== Proteome of human GAMG glioblastoma cells (1 to 306 of 7355) ==

Whole-cell lysate of the GAMG human glioblastoma cell line, digested with trypsin and LysC, fractionated by high-pH reversed-phase chromatography and measured by label-free LC-MS/MS. It was one of several common human cell lines profiled in depth for a proteome resource.

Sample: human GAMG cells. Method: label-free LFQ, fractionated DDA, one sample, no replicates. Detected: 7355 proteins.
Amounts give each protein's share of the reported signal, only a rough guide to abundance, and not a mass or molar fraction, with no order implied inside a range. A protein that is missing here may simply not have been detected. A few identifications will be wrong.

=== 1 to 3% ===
- ACTB – Actin, cytoplasmic 1
- AHNAK – Neuroblast differentiation-associated protein AHNAK
- EEF1A1/EEF1A1P5 – Elongation factor 1-alpha 1
- FLNA – Filamin-A
- FLNB – Filamin-B
- MYH9 – Myosin-9
- VIM – Vimentin

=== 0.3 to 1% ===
- ACTN4 – Alpha-actinin-4
- ALDOA – Fructose-bisphosphate aldolase A
- ANXA1 – Annexin A1
- ANXA2/ANXA2P2 – Annexin A2
- B4DR52 – Histone H2B
- CFL1 – Cofilin-1
- CLTC – Clathrin heavy chain 1
- EEF2 – Elongation factor 2
- ENO1 – Alpha-enolase
- FASN – Fatty acid synthase
- GAPDH – Glyceraldehyde-3-phosphate dehydrogenase
- H2AC18/H2AC20 – Histone H2A type 2-A
- H4C1 – Histone H4
- HNRNPA2B1 – Heterogeneous nuclear ribonucleoproteins A2/B1
- HSP90AA1 – Heat shock protein HSP 90-alpha
- HSP90AB1 – Heat shock protein HSP 90-beta
- HSP90B1 – Endoplasmin
- HSPA5 – Endoplasmic reticulum chaperone BiP
- HSPA8 – Heat shock cognate 71 kDa protein
- HSPD1 – 60 kDa heat shock protein, mitochondrial
- LDHA – L-lactate dehydrogenase A chain
- LMNA – Prelamin-A/C
- NPM1 – Nucleophosmin
- PGK1 – Phosphoglycerate kinase 1
- PKM – Pyruvate kinase PKM
- PLEC – Plectin
- PRDX1 – Peroxiredoxin-1
- TKT – Transketolase
- TPI1 – Triosephosphate isomerase
- TUBA1B – Tubulin alpha-1B chain
- TUBB4B – Tubulin beta-4B chain
- VCP – Transitional endoplasmic reticulum ATPase

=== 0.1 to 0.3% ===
- ACTN1 – Alpha-actinin-1
- AKAP12 – A-kinase anchor protein 12
- AKR1B1 – Aldo-keto reductase family 1 member B1
- ANXA5 – Annexin A5
- ANXA6 – Annexin
- ATP1A1 – Sodium/potassium-transporting ATPase subunit alpha-1
- ATP5F1A – ATP synthase F(1) complex subunit alpha, mitochondrial
- ATP5F1B – ATP synthase F(1) complex subunit beta, mitochondrial
- BASP1 – Brain acid soluble protein 1
- CALM3/CALM2/CALM1 – Calmodulin-3
- CALR – Calreticulin
- CALU – Calumenin
- CANX – Calnexin
- CAP1 – Adenylyl cyclase-associated protein 1
- CCT2 – T-complex protein 1 subunit beta
- CCT3 – T-complex protein 1 subunit gamma
- CCT4 – T-complex protein 1 subunit delta
- CCT5 – T-complex protein 1 subunit epsilon
- CCT6A – T-complex protein 1 subunit zeta
- CCT7 – T-complex protein 1 subunit eta
- CCT8 – T-complex protein 1 subunit theta
- CLIC1 – Chloride intracellular channel protein 1
- CSE1L – Exportin-2
- CSTB – Cystatin-B
- DDX17 – Probable ATP-dependent RNA helicase DDX17
- DDX39B – Spliceosome RNA helicase DDX39B
- DDX3X – ATP-dependent RNA helicase DDX3X
- DHX9 – ATP-dependent RNA helicase A
- DKFZp686J1372 – Epididymis luminal protein 189
- DPYSL2 – Dihydropyrimidinase-related protein 2
- DSTN – Destrin
- DYNC1H1 – Cytoplasmic dynein 1 heavy chain 1
- EEF1D – Elongation factor 1-delta
- EEF1G – Elongation factor 1-gamma
- EIF4A1 – Eukaryotic initiation factor 4A-I
- FLNC – Filamin-C
- G6PD – Glucose-6-phosphate 1-dehydrogenase
- GANAB – Neutral alpha-glucosidase AB
- GSTP1 – Glutathione S-transferase P
- H1-2 – Histone H1.2
- H1-5 – Histone H1.5
- HNRNPA1/HNRNPA1L2 – Heterogeneous nuclear ribonucleoprotein A1
- HNRNPC – Heterogeneous nuclear ribonucleoprotein C
- HNRNPH1 – Heterogeneous nuclear ribonucleoprotein H
- HNRNPM – Heterogeneous nuclear ribonucleoprotein M
- HNRNPR – Heterogeneous nuclear ribonucleoprotein R
- HNRNPU – Heterogeneous nuclear ribonucleoprotein U
- HNRPK – Heterogeneous nuclear ribonucleoprotein K
- HSPA1A/HSPA1B – Heat shock 70 kDa protein 1A
- HSPA4 – Heat shock 70 kDa protein 4
- HSPA9 – Stress-70 protein, mitochondrial
- HSPB1 – Heat shock protein beta-1
- HSPH1 – Heat shock protein 105 kDa
- HYOU1 – Hypoxia up-regulated protein 1
- IQGAP1 – Ras GTPase-activating-like protein IQGAP1
- KPNB1 – Importin subunit beta-1
- LDHB – L-lactate dehydrogenase B chain
- LGALS1 – Galectin-1
- MAP1B – Microtubule-associated protein 1B
- MAP4 – Microtubule-associated protein
- MDH2 – Malate dehydrogenase, mitochondrial
- MSN – Moesin
- MYL6 – Myosin light polypeptide 6
- MYOF – Myoferlin
- NCL – Nucleolin
- NME2 – Nucleoside diphosphate kinase B
- NUDC – Nuclear migration protein nudC
- P4HB – Protein disulfide-isomerase
- PABPC1/PABPC3 – Polyadenylate-binding protein 1
- PCBP1 – Poly(rC)-binding protein 1
- PDIA3 – Protein disulfide-isomerase A3
- PDIA4 – Protein disulfide-isomerase A4
- PFN1 – Profilin-1
- PGAM1 – Phosphoglycerate mutase 1
- PPIA – Peptidyl-prolyl cis-trans isomerase A
- PPIB – Peptidyl-prolyl cis-trans isomerase B
- PRKDC – DNA-dependent protein kinase catalytic subunit
- PSMD2 – 26S proteasome non-ATPase regulatory subunit 2
- PYGB – Glycogen phosphorylase, brain form
- RAN – GTP-binding nuclear protein Ran
- RPL10A – Large ribosomal subunit protein uL1
- RPL3 – Large ribosomal subunit protein uL3
- RPL4 – Large ribosomal subunit protein uL4
- RPL5 – Large ribosomal subunit protein uL18
- RPL6 – Large ribosomal subunit protein eL6
- RPL8 – Large ribosomal subunit protein uL2
- RPLP0 – Large ribosomal subunit protein uL10
- RPLP2 – Large ribosomal subunit protein P2
- RPN1 – Dolichyl-diphosphooligosaccharide--protein glycosyltransferase subunit 1
- RPS18 – Small ribosomal subunit protein uS13
- RPS2 – Small ribosomal subunit protein uS5
- RPS27A – Ubiquitin-ribosomal protein eS31 fusion protein
- RPS3 – Small ribosomal subunit protein uS3
- RPS3A – Small ribosomal subunit protein eS1
- RPS4X – Small ribosomal subunit protein eS4, X isoform
- RPS9 – Small ribosomal subunit protein uS4
- RPSA – Small ribosomal subunit protein uS2
- RRBP1 – Ribosome-binding protein 1
- S100A6 – Protein S100-A6
- SERBP1 – SERPINE1 mRNA-binding protein 1
- SLC25A5 – ADP/ATP translocase 2
- SND1 – Staphylococcal nuclease domain-containing protein 1
- SNRNP200 – U5 small nuclear ribonucleoprotein 200 kDa helicase
- SPTAN1 – Spectrin alpha chain, non-erythrocytic 1
- SPTBN1 – Spectrin beta chain, non-erythrocytic 1
- STIP1 – Stress-induced-phosphoprotein 1
- TAGLN2 – Transgelin-2
- TCP1 – T-complex protein 1 subunit alpha
- TLN1 – Talin-1
- TMSB4X – Thymosin beta-4
- TPM1
- TUBB – Tubulin beta chain
- TXN – Thioredoxin
- UBA1 – Ubiquitin-like modifier-activating enzyme 1
- UCHL1 – Ubiquitin carboxyl-terminal hydrolase isozyme L1
- VCL – Vinculin
- VDAC1 – Non-selective voltage-gated ion channel VDAC1
- WDR1 – WD repeat-containing protein 1
- XRCC5 – X-ray repair cross-complementing protein 5
- XRCC6 – X-ray repair cross-complementing protein 6
- YBX1 – Y-box-binding protein 1
- YWHAE – 14-3-3 protein epsilon
- YWHAQ – 14-3-3 protein theta
- YWHAZ – 14-3-3 protein zeta/delta

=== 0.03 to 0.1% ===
- ACLY – ATP-citrate synthase
- ACTC1/ACTA1 – Actin, alpha cardiac muscle 1
- ACTR3 – Actin-related protein 3
- AHCY – Adenosylhomocysteinase
- AHNAK2 – Protein AHNAK2
- ARF1 – ADP-ribosylation factor 1
- ARHGDIA – Rho GDP-dissociation inhibitor 1
- ARPC2 – Actin-related protein 2/3 complex subunit 2
- ATIC – Bifunctional purine biosynthesis protein ATIC
- B4DVJ0 – Glucose-6-phosphate isomerase
- CAND1 – Cullin-associated NEDD8-dissociated protein 1
- CAPZA2 – F-actin-capping protein subunit alpha-2
- CAPZB – F-actin-capping protein subunit beta
- CAV1 – Caveolin-1
- CAVIN1 – Caveolae-associated protein 1
- CD44 – CD44 antigen
- CKAP4 – Cytoskeleton-associated protein 4
- COL6A3 – Collagen alpha-3(VI) chain
- COPA – Coatomer subunit alpha
- CTTN – Src substrate cortactin
- DARS1 – Aspartate--tRNA ligase, cytoplasmic
- DDB1 – DNA damage-binding protein 1
- DDX5 – Probable ATP-dependent RNA helicase DDX5
- DHX15 – ATP-dependent RNA helicase DHX15
- DPYSL3 – Dihydropyrimidinase-related protein 3
- EFTUD2 – 116 kDa U5 small nuclear ribonucleoprotein component
- EHD1 – EH domain-containing protein 1
- EIF2S1 – Eukaryotic translation initiation factor 2 subunit 1
- EIF2S3/EIF2S3B – Eukaryotic translation initiation factor 2 subunit 3
- EIF3A – Eukaryotic translation initiation factor 3 subunit A
- EIF3B – Eukaryotic translation initiation factor 3 subunit B
- EIF4G1 – Eukaryotic translation initiation factor 4 gamma 1
- EIF5A/EIF5AL1 – Eukaryotic translation initiation factor 5A-1
- EMD – Emerin
- G3BP1 – Ras GTPase-activating protein-binding protein 1
- GARS1 – Glycine--tRNA ligase
- GCN1 – Stalled ribosome sensor GCN1
- GDI2 – Rab GDP dissociation inhibitor beta
- GNAI2 – Guanine nucleotide-binding protein G(i) subunit alpha-2
- GNB2 – Guanine nucleotide-binding protein G(I)/G(S)/G(T) subunit beta-2
- H3C15 – Histone H3.2
- HDLBP – Vigilin
- HINT1 – Adenosine 5'-monophosphoramidase HINT1
- HLA-A – HLA class I histocompatibility antigen, A alpha chain
- HMGB1/HMGB1P1 – High mobility group protein B1
- HNRNPD – Heterogeneous nuclear ribonucleoprotein D0
- HNRNPL – Heterogeneous nuclear ribonucleoprotein L
- HSPE1-MOB4 – 10 kDa heat shock protein, mitochondrial
- HUWE1 – E3 ubiquitin-protein ligase HUWE1
- ILF3 – Interleukin enhancer-binding factor 3
- IMPDH2 – Inosine-5'-monophosphate dehydrogenase 2
- KHSRP – Far upstream element-binding protein 2
- LIMA1 – LIM domain and actin-binding protein 1
- LMNB1 – Lamin-B1
- LRPPRC – Leucine-rich PPR motif-containing protein, mitochondrial
- MACF1 – Microtubule actin crosslinking factor 1
- MAPRE1 – Microtubule-associated protein RP/EB family member 1
- MARCKS – Myristoylated alanine-rich C-kinase substrate
- MATR3 – Matrin-3
- MCM3 – DNA replication licensing factor MCM3
- MCM6 – DNA replication licensing factor MCM6
- MTHFD1 – C-1-tetrahydrofolate synthase, cytoplasmic
- MVP – Major vault protein
- MYL12B/MYL12A – Myosin regulatory light chain 12B
- NAP1L1 – Nucleosome assembly protein 1-like 1
- NASP – Nuclear autoantigenic sperm protein
- NONO – Non-POU domain-containing octamer-binding protein
- NPEPPS – Puromycin-sensitive aminopeptidase
- NQO1 – NAD(P)H dehydrogenase [quinone] 1
- NSFL1C – NSFL1 cofactor p47
- PA2G4 – Proliferation-associated protein 2G4
- PARK7 – Parkinson disease protein 7
- PCNA – Proliferating cell nuclear antigen
- PDCD6IP – Programmed cell death 6-interacting protein
- PDIA6 – Protein disulfide-isomerase A6
- PFKP – ATP-dependent 6-phosphofructokinase, platelet type
- PHB1 – Prohibitin 1
- PLIN3 – Perilipin-3
- PLS3 – Plastin-3
- PPA1 – Inorganic pyrophosphatase
- PPP1CA – Serine/threonine-protein phosphatase PP1-alpha catalytic subunit
- PPP2R1A – Serine/threonine-protein phosphatase 2A 65 kDa regulatory subunit A alpha isoform
- PRDX4 – Peroxiredoxin-4
- PRDX5 – Peroxiredoxin-5, mitochondrial
- PRDX6 – Peroxiredoxin-6
- PRKCSH – Glucosidase 2 subunit beta
- PRPF8 – Pre-mRNA-processing-splicing factor 8
- PSMA1 – Proteasome subunit alpha type-1
- PSMA5 – Proteasome subunit alpha type-5
- PSMA7 – Proteasome subunit alpha type-7
- PSMC2 – 26S proteasome regulatory subunit 7
- PSMC4 – 26S proteasome regulatory subunit 6B
- PSMD1 – 26S proteasome non-ATPase regulatory subunit 1
- PSMD11 – 26S proteasome non-ATPase regulatory subunit 11
- RAB11B – Ras-related protein Rab-11B
- RACK1 – Small ribosomal subunit protein RACK1
- RARS1 – Arginine--tRNA ligase, cytoplasmic
- RCN1 – Reticulocalbin-1
- RPL10 – Ribosomal protein L10
- RPL11 – Large ribosomal subunit protein uL5
- RPL12 – Large ribosomal subunit protein uL11
- RPL13 – Large ribosomal subunit protein eL13
- RPL14 – Large ribosomal subunit protein eL14
- RPL15 – Large ribosomal subunit protein eL15
- RPL17 – Large ribosomal subunit protein uL22
- RPL18 – Large ribosomal subunit protein eL18
- RPL19 – Large ribosomal subunit protein eL19
- RPL23A – Large ribosomal subunit protein uL23
- RPL26 – Large ribosomal subunit protein uL24
- RPL27 – Large ribosomal subunit protein eL27
- RPL27A – Large ribosomal subunit protein uL15
- RPL7 – Large ribosomal subunit protein uL30
- RPL7A – Large ribosomal subunit protein eL8
- RPS11 – Small ribosomal subunit protein uS17
- RPS12 – Small ribosomal subunit protein eS12
- RPS15A – Small ribosomal subunit protein uS8
- RPS16 – Small ribosomal subunit protein uS9
- RPS17 – Small ribosomal subunit protein eS17
- RPS20 – Small ribosomal subunit protein uS10
- RPS23 – Small ribosomal subunit protein uS12
- RPS25 – Small ribosomal subunit protein eS25
- RPS6 – Small ribosomal subunit protein eS6
- RPS8 – Small ribosomal subunit protein eS8
- RTN4 – Reticulon-4
- RUVBL1 – RuvB-like 1
- S100A11 – Protein S100-A11
- SEPT9 – SEPT9 protein
- SET – Protein SET
- SFPQ – Splicing factor, proline- and glutamine-rich
- SOD1 – Superoxide dismutase [Cu-Zn]
- STMN1 – Stathmin
- SYNCRIP – Heterogeneous nuclear ribonucleoprotein Q
- TALDO1 – Transaldolase
- TARS1 – Threonine--tRNA ligase 1, cytoplasmic
- TFRC – Transferrin receptor protein 1
- TPM4 – Tropomyosin alpha-4 chain
- TRIM28 – Transcription intermediary factor 1-beta
- TUFM – Elongation factor Tu, mitochondrial
- TXNRD1 – Thioredoxin reductase 1, cytoplasmic
- UBE2N/UBE2NL – Ubiquitin-conjugating enzyme E2 N
- VARS1 – Valine--tRNA ligase
- YARS1 – Tyrosine--tRNA ligase, cytoplasmic
- YWHAB – 14-3-3 protein beta/alpha

Vimentin and filamin-A lead the list, joined by filamin-C, talin-1 and AKAP12, a cytoskeletal profile typical of mesenchymal-like glioma cells grown on plastic. Epithelial keratins are not among the most abundant proteins.